glgC1, Glucose-1-phosphate adenylyltransferase 1, Vibrio cholerae [Q9KRB5]

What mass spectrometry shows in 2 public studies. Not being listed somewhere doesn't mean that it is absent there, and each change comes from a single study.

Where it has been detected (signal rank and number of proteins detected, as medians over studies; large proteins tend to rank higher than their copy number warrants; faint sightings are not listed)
- cultured cells: #270 of 2200 (1 study)

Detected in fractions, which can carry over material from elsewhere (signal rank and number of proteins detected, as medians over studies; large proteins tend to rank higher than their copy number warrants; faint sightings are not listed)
- cultured cells, membranes: #430 of 1700 (1 study)

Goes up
- rpoN knockout vs wild type [Vibrio cholerae cells]: 1.9x (n=4)
- luxO knockout vs wild type [Vibrio cholerae cells]: 1.6x (n=4)
- hapR complemented vs parent strain [Vibrio cholerae N16961 cells]: 1.3x (n=4)

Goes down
- luxO and hapR double knockout vs luxO knockout [Vibrio cholerae cells]: 1.5x (n=4)